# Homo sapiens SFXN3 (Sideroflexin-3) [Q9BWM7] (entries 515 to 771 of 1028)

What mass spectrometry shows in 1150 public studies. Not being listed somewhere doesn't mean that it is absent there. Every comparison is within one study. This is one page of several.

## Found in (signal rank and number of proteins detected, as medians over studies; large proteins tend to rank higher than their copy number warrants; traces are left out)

- mammary xenograft tumor (Homo sapiens with Mus musculus); no. 2400 of 8100 (1 study)
- PNT1A cells; no. 2000 of 5300 (1 study)
- induced hepatocytes; no. 2100 of 5900 (1 study)
- MM6 cells; no. 2100 of 5900 (1 study)
- A-498 cells; no. 2000 of 5300 (2 studies, 1900 to 2100)
- Capan-2 cells; no. 1300 of 2400 (3 studies, 630 to 1400)
- RCC4 cells; no. 2200 of 6300 (1 study)
- urothelial tumoroids; no. 1700 of 3800 (1 study)
- Patu-T cells; no. 1400 of 2800 (1 study)
- BLM cells; no. 2400 of 7700 (1 study)
- A549 cells (Homo sapiens with Severe acute respiratory syndrome coronavirus 2); no. 1800 of 4100 (4 studies, 1500 to 2100)
- ABC-1 cells; no. 1600 of 3300 (1 study)
- right atrium; no. 2000 of 5200 (2 studies, 1600 to 2300)
- liver; no. 1900 of 4900 (14 studies, middle half 1300 to 3300)
- renal proximal tubular epithelial cells (Homo sapiens with BK polyomavirus); no. 2400 of 7500 (1 study)
- SW1990 cells; no. 2300 of 7000 (1 study)
- bronchoalveolar lavage fluid; no. 1900 of 4600 (1 study)
- skeletal muscle fibers; no. 1600 of 3200 (1 study)
- LS180 cells; no. 2900 of 11000 (1 study)
- Calu-3 cells; no. 2400 of 7400 (2 studies, 1600 to 3200)
- HFFF-TERT fibroblasts; no. 2300 of 6900 (2 studies, 2200 to 2400)
- SUIT-2 cells; no. 1300 of 2300 (2 studies, 1200 to 1500)
- K029A cells; no. 2300 of 6600 (1 study)
- HFFF-TERT fibroblasts (Homo sapiens with Vaccinia virus); no. 2300 of 6900 (2 studies, 2300 to 2400)
- BE(2)-C cells; no. 2400 of 7400 (1 study)
- WaGa cells (Homo sapiens with Merkel cell polyomavirus); no. 1800 of 4000 (1 study)
- ascending colon; no. 1300 of 2300 (1 study)
- NCI-H292 cells; no. 2200 of 6000 (1 study)
- CD4+CCR6+ T cells; no. 2000 of 5000 (1 study)
- colon goblet cells; no. 2300 of 6800 (1 study)
- ventricular zone; no. 1400 of 2600 (1 study)
- HFFF2 cells; no. 2300 of 6700 (1 study)
- HFF-1 cells (Homo sapiens with Monkeypox virus); no. 1600 of 3000 (1 study)
- ovarian carcinoma; no. 1900 of 4400 (1 study)
- podocytes; no. 1500 of 2900 (1 study)
- Huh7 cells (Homo sapiens with Severe acute respiratory syndrome coronavirus 2); no. 2200 of 5900 (2 studies, 2000 to 2500)
- pancreatic neuroendocrine neoplasm; no. 2400 of 7000 (1 study)
- prostate cancer cells; no. 2600 of 8400 (2 studies, 2300 to 3000)
- U937 cells; no. 2200 of 5800 (5 studies, 1900 to 4800)
- KURAMOCHI cells; no. 2100 of 5100 (1 study)
- cultured cancer cells; no. 2700 of 8300 (1 study)
- ACHN cells; no. 1700 of 3400 (1 study)
- left ventricle; no. 2100 of 5000 (5 studies, 1700 to 2600)
- hepatocyte-like cells; no. 1700 of 3300 (1 study)
- SKOV3-IP1 cells; no. 2300 of 6300 (1 study)
- kidney tubulointerstitium; no. 2400 of 6800 (1 study)
- colon mucosa; no. 1800 of 3700 (4 studies, 1400 to 2000)
- luminal progenitor cells; no. 2300 of 5800 (1 study)
- telencephalic organoids; no. 2300 of 5900 (1 study)
- RT-112 cells; no. 1500 of 2600 (1 study)
- HEK293 cells; no. 2500 of 6900 (25 studies, middle half 1400 to 3500)
- HFFF-TERT fibroblasts (Homo sapiens with human cytomegalovirus); no. 2300 of 5800 (1 study)
- SCC13 cells; no. 2000 of 4400 (1 study)
- OE19 cells; no. 1700 of 3200 (1 study)
- Merkel cell carcinoma xenograft tumor (Homo sapiens with Mus musculus); no. 3100 of 11000 (1 study)
- choroid plexus organoids; no. 2400 of 6300 (1 study)
- Ewing sarcoma cells; no. 2600 of 7300 (1 study)
- Huh7 cells (Homo sapiens with MERS coronavirus); no. 2500 of 6900 (1 study)
- placenta; no. 1500 of 2500 (1 study)
- HGEK-16 gingival keratinocytes (Homo sapiens with Aggregatibacter actinomycetemcomitans); no. 1800 of 3300 (1 study)
- SK-MEL-239 cells; no. 2100 of 4700 (1 study)
- DLD-1 cells; no. 2000 of 4200 (8 studies, middle half 1700 to 2200)
- right ventricle myocardium; no. 1600 of 2600 (1 study)
- NBL-S cells; no. 1900 of 3900 (1 study)
- tumor; no. 2400 of 6200 (1 study)
- NCI-H1650 cells; no. 1800 of 3300 (1 study)
- MKL-1 cells (Homo sapiens with Merkel cell polyomavirus); no. 1900 of 3900 (1 study)
- Huh7 cells; no. 2600 of 7300 (10 studies, middle half 1300 to 3000)
- NUGC cells; no. 1500 of 2200 (1 study)
- cancer cell lines; no. 2500 of 6600 (1 study)
- NCI-H660 cells; no. 3000 of 9500 (1 study)
- KG-1 cells; no. 2400 of 6000 (1 study)
- HLE-B3 cells; no. 2100 of 4600 (1 study)
- SW48 cells; no. 1800 of 3400 (1 study)
- SIG-M5 cells; no. 2400 of 5800 (1 study)
- Caki-1 cells; no. 1700 of 2800 (2 studies, 1200 to 2100)
- SEM cells; no. 2900 of 8100 (1 study)
- iPSC-derived neural cells; no. 2900 of 8300 (1 study)
- hepatocytes; no. 2100 of 4500 (3 studies, 1500 to 3100)
- H460 cells; no. 1800 of 3000 (1 study)
- myocardium; no. 1700 of 2800 (1 study)
- HCCLM3 cells; no. 2500 of 5800 (1 study)
- 1BR3-hTERT cells; no. 2800 of 7400 (1 study)
- HCT116 cells; no. 2500 of 5800 (25 studies, middle half 2000 to 2800)
- alveolar type 2 epithelial cells; no. 1700 of 2600 (1 study)
- nasal mucosa; no. 2100 of 4000 (1 study)
- NB4 cells; no. 2300 of 4900 (2 studies, 1900 to 2700)
- ovary; no. 1600 of 2300 (1 study)
- TIG-3 cells; no. 2700 of 6700 (1 study)
- GSC456 glioblastoma stem cells; no. 2800 of 7000 (1 study)
- thrombus; no. 1600 of 2300 (1 study)
- SNU-C5 cells (Homo sapiens with Escherichia coli); no. 3200 of 9100 (1 study)
- activated CD4+ T cells; no. 2000 of 3400 (1 study)
- dental pulp stem cells; no. 2200 of 4400 (1 study)
- PC-3 and PC-3M cells; no. 1700 of 2600 (1 study)
- hepatic progenitor cells; no. 2000 of 3400 (1 study)
- RPMI-8226 cells; no. 2700 of 6200 (2 studies, 2100 to 3400)
- pancreatic cancer cells; no. 2700 of 6300 (1 study)
- stem cell-derived cardiomyocyte aggregates; no. 2200 of 4000 (1 study)
- HGEK-16 gingival keratinocytes (Homo sapiens with Aggregatibacter aphrophilus); no. 2000 of 3300 (1 study)
- NCI-H1568 cells; no. 3000 of 7200 (1 study)
- HGEK-16 gingival keratinocytes; no. 2000 of 3100 (1 study)
- HSB-2 cells; no. 2000 of 3300 (1 study)
- HFFF2 cells (Homo sapiens with Human betaherpesvirus 5); no. 2900 of 6800 (1 study)
- teratoma; no. 2100 of 3400 (1 study)
- KM12 cells; no. 2900 of 6700 (1 study)
- PL-21 cells; no. 2700 of 5700 (1 study)
- SNU-C5 cells; no. 3200 of 8000 (1 study)
- HGEK-16 gingival keratinocytes (Homo sapiens with Aggregatibacter aphrophilus with Aggregatibacter actinomycetemcomitans); no. 2100 of 3300 (1 study)
- WPMY-1 cells; no. 2000 of 3100 (1 study)
- HEL cells; no. 2700 of 5500 (1 study)
- HL-60 cells; no. 2700 of 5500 (4 studies, 1400 to 3500)
- IMR-32 cells; no. 2100 of 3200 (1 study)
- pluripotent stem cells; no. 2700 of 5600 (1 study)
- 2102Ep cells; no. 2100 of 3200 (1 study)
- CaOV3 cells; no. 2600 of 5000 (1 study)
- Ishikawa cells; no. 2700 of 5400 (2 studies, 1800 to 3600)
- HFF cells infected with parasites (Toxoplasma gondii with Homo sapiens); no. 2300 of 4000 (1 study)
- Jurkat cells; no. 3000 of 6500 (9 studies, middle half 2600 to 3200)
- B cells; no. 2600 of 4900 (2 studies, 820 to 4400)
- trophoblast stem cells; no. 2700 of 5200 (2 studies, 1300 to 4100)
- urothelial cells; no. 3300 of 7500 (1 study)
- U1 cells (Homo sapiens with Human immunodeficiency virus 1); no. 3000 of 6400 (1 study)
- C-28/I2 cells; no. 2300 of 3800 (1 study)
- UT-7 cells; no. 2900 of 5900 (1 study)
- epidermis of skin equivalent; no. 2300 of 3700 (1 study)
- H4 neuroglioma cells; no. 2300 of 3500 (1 study)
- pelvis; no. 2800 of 5400 (1 study)
- RS4;11 cells; no. 2900 of 5800 (1 study)
- skull; no. 2800 of 5100 (1 study)
- MDA-MB-415 cells; no. 2500 of 4000 (1 study)
- sperm; no. 3200 of 6800 (2 studies, 3000 to 3400)
- Caki-2 cells; no. 2200 of 3300 (1 study)
- fibroblasts (Homo sapiens with Human betaherpesvirus 5); no. 3200 of 6900 (1 study)
- urothelial cells (Homo sapiens with BK polyomavirus); no. 3400 of 7500 (1 study)
- OECM-1 cells; no. 3200 of 6700 (1 study)
- ECRF24 cells; no. 2300 of 3300 (1 study)
- A431 cells; no. 3500 of 7900 (3 studies, 750 to 5000)
- T47D cells; no. 2400 of 3600 (5 studies, 1700 to 4500)
- A673 cells; no. 3000 of 5900 (2 studies, 2900 to 3200)
- naive T cells; no. 2900 of 5400 (1 study)
- iPSC-derived podocytes; no. 2300 of 3400 (1 study)
- cultured breast cell line; no. 3400 of 6900 (1 study)
- MEL202 R625G-DEG cells; no. 3600 of 7900 (1 study)
- Kasumi-1 cells; no. 3100 of 5900 (1 study)
- primary hepatocytes; no. 3000 of 5400 (2 studies, 2600 to 3400)
- ovarian clear cell carcinoma cells; no. 3200 of 6100 (1 study)
- embryoid bodies; no. 2800 of 4700 (1 study)
- OV81.2 cells; no. 3500 of 7200 (1 study)
- 2-cell embryo; no. 3300 of 6100 (1 study)
- Huh7 cells (Homo sapiens with SARS coronavirus); no. 3400 of 6500 (1 study)
- pancreatic stellate cells; no. 2700 of 4200 (1 study)
- Panc-1 cells; no. 3400 of 6600 (5 studies, 2600 to 4800)
- AsPC-1 cells; no. 2700 of 4000 (3 studies, 970 to 2700)
- Ewing sarcoma xenograft tumors (Homo sapiens with Mus musculus); no. 3200 of 5600 (1 study)
- HEK293T cells; no. 3600 of 7100 (9 studies, middle half 1700 to 4400)
- SET-2 cells; no. 3300 of 5900 (1 study)
- fibroblasts (Homo sapiens with Murine respirovirus); no. 3700 of 7300 (1 study)
- HEK293A cells; no. 2900 of 4400 (1 study)
- MDA-MB-231-LM2 cells; no. 3300 of 5600 (1 study)
- N/TERT keratinocytes; no. 3100 of 4700 (1 study)
- OVCAR-8 cells; no. 3600 of 6300 (2 studies, 3400 to 3800)
- BT-549 cells; no. 4000 of 7500 (1 study)
- germinal vesicle oocytes; no. 3600 of 6000 (1 study)
- KM12L4a cells; no. 3500 of 5600 (1 study)
- HaCaT cells (Homo sapiens with Human alphaherpesvirus 1); no. 3500 of 5800 (1 study)
- pelvis bone marrow; no. 3500 of 5500 (1 study)
- colorectal cancer organoids; no. 3700 of 6200 (3 studies, 1500 to 4100)
- LS174T cells; no. 3700 of 6000 (1 study)
- IGROV1 cells; no. 3400 of 5200 (1 study)
- embryonic stem cells; no. 4300 of 8000 (2 studies, 3100 to 5500)
- T-REx-293 cells; no. 4000 of 7100 (2 studies, 2400 to 5700)
- BT-20 cells; no. 4400 of 8100 (1 study)
- MDA-MB-468 cells; no. 5100 of 11000 (1 study)
- SCaBER cells; no. 3700 of 5400 (1 study)
- K562 cells; no. 3900 of 6200 (2 studies, 3400 to 4500)
- LM2 cells; no. 4300 of 7400 (1 study)
- HCT-15 cells; no. 3700 of 5400 (1 study)
- MCF7 and T47D cells; no. 4400 of 7400 (1 study)
- GP2d cells; no. 4200 of 6700 (1 study)
- iPSC-derived neuronal cells; no. 4600 of 7600 (1 study)
- HMy2.C1R cells; no. 4900 of 7700 (1 study)
- metastatic pancreatic ductal adenocarcinoma tumor; no. 4700 of 7000 (1 study)
- HAP1 cells; no. 4800 of 7100 (4 studies, 3400 to 6000)
- VCaP cells; no. 4800 of 7100 (1 study)
- Flp-In T-REx 293 cells; no. 5500 of 8300 (1 study)

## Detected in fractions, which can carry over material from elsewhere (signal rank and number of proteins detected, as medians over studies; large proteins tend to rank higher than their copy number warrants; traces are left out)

- NCI-H358 tumoroids, extracellular matrix extract; no. 23 of 2500 (1 study)
- substantia nigra, synaptosomes; no. 37 of 1100 (1 study)
- SH-SY5Y cells, mitochondria; no. 68 of 3000 (1 study)
- umbilical vein endothelial cells, mitochondria; no. 140 of 2900 (1 study)
- U2OS cells, mitochondrial membranes; no. 160 of 3600 (1 study)
- SH-SY5Y cells, extracellular neuromelanin-like granules; no. 120 of 1900 (1 study)
- trophectoderm stem cells, nanovesicles; no. 160 of 2100 (1 study)
- PC-3 cells, extracellular vesicles; no. 240 of 3600 (1 study)
- HCT116 cells, mitochondria; no. 220 of 2700 (1 study)
- umbilical vein endothelial cells, mitochondria (Homo sapiens with Acinetobacter baumannii); no. 220 of 2600 (1 study)
- glioblastoma cells, mitochondria-associated membranes; no. 390 of 7500 (1 study)
- SK-N-AS cells, plasma membrane; no. 310 of 4400 (1 study)
- fetal cortex cerebroids, insoluble extracellular matrix fraction; no. 240 of 2500 (1 study)
- MDA-MB-231 cells, membranes; no. 320 of 4300 (1 study)
- angular gyrus, sarkosyl-insoluble fraction; no. 430 of 7500 (1 study)
- dermal fibroblasts, extracellular matrix; no. 190 of 1400 (1 study)
- U2OS cells, mitochondria-enriched membranes; no. 310 of 3900 (1 study)
- retinal pigment epithelium, mitochondria-enriched fraction; no. 320 of 4100 (1 study)
- Caco-2 cells, membranes; no. 280 of 2600 (1 study)
- fibroblasts, mitochondria; no. 270 of 2300 (1 study)
- U2OS cells, mitochondria; no. 260 of 2100 (1 study)
- IMR-90 cells, insoluble fraction; no. 480 of 7300 (1 study)
- SK-N-BE(2)-C cells, plasma membrane; no. 400 of 4900 (1 study)
- NCI-H358 cells in decellularized lung scaffold, extracellular matrix extract (Homo sapiens with Rattus norvegicus); no. 330 of 3000 (1 study)
- pancreatic stellate cells, cell surface; no. 260 of 1800 (1 study)
- cerebral cortex, microvessels; no. 490 of 6100 (1 study)
- MDA-MB-231 cells, mitochondria; no. 290 of 2100 (1 study)
- fibroblasts, mitochondria-enriched membranes; no. 360 of 3100 (1 study)
- iPSC-derived cardiac fibroblast matrix, decellularized extracellular matrix; no. 500 of 5700 (1 study)
- IMR-90 cells, soluble fraction; no. 550 of 7100 (1 study)
- SHEP21N cells, membranes; no. 380 of 3200 (1 study)
- myoblasts, membranes; no. 390 of 3000 (1 study)
- hippocampus, RIPA buffer extract; no. 460 of 4200 (1 study)
- MRC-5 cells, membranes; no. 380 of 2800 (1 study)
- myeloma cell lines, cell surface; no. 210 of 850 (1 study)
- angular gyrus, Sarkosyl-soluble fraction; no. 480 of 4000 (1 study)
- MDA-MB-231 cells, nucleus; no. 520 of 4600 (1 study)
- N/TERT keratinocytes, cell surface; no. 430 of 2800 (1 study)
- 16HBE14o- cells, microvesicles; no. 510 of 3800 (1 study)
- brain, extracellular matrix; no. 290 of 1200 (1 study)
- engineered vascular tissue, ECM-enriched extract (guanidine); no. 750 of 7800 (1 study)
- foreskin fibroblasts, cytoplasm; no. 650 of 5900 (1 study)
- RPMI 8226 cells, cell surface; no. 460 of 2900 (2 studies, 370 to 550)
- blood plasma, extracellular vesicles; no. 450 of 2700 (2 studies, 340 to 560)
- engineered vascular tissue, soluble extract; no. 820 of 8100 (1 study)
- MCF7 cells, membrane and organelle fraction; no. 390 of 1800 (1 study)
- MOLM-13 cells, mitochondria; no. 420 of 2100 (1 study)
- iPSC-derived motor neurons, synaptosomes; no. 540 of 3300 (1 study)
- HEK293 cells, mitochondria; no. 680 of 5200 (4 studies, 580 to 780)
- HAP1 cells, mitochondria; no. 500 of 2700 (1 study)
- middle frontal gyrus, membranes; no. 410 of 1700 (1 study)
- MCF-12F cells, mitochondria; no. 460 of 2100 (1 study)
- skin, amyloid fibril extract; no. 440 of 1900 (1 study)
- metastatic melanoma tissue, extracellular vesicles; no. 830 of 6000 (1 study)
- SH-SY5Y cells, plasma membrane; no. 730 of 4600 (1 study)
- adipocytes, mitochondria; no. 480 of 2000 (1 study)
- RPE1 cells, chromatin; no. 740 of 4600 (1 study)
- DOK cells, migrasomes; no. 540 of 2300 (1 study)
- HCT116 cells, membranes; no. 550 of 2400 (1 study)
- T47D cells, mitochondria; no. 540 of 2100 (1 study)
- brain microvessels, microvessels; no. 480 of 1600 (1 study)
- HEK293T cells, mitochondria; no. 640 of 2800 (2 studies, 590 to 700)
- NCCIT cells, membranes; no. 730 of 3400 (1 study)
- rhabdomyosarcoma cells, membranes; no. 850 of 4500 (1 study)
- fetal cortex cerebroids, soluble ECM fraction; no. 670 of 2800 (1 study)
- LNCaP cells, extracellular vesicles; no. 790 of 3800 (1 study)
- retina, RIPA buffer extract; no. 880 of 4600 (1 study)
- SEM cells, cell surface; no. 660 of 2400 (1 study)
- SH-SY5Y cells, cell surface; no. 660 of 2300 (1 study)
- brain microvascular endothelial cells, extracellular vesicles; no. 780 of 2900 (1 study)
- brain white matter, myelin; no. 990 of 4600 (1 study)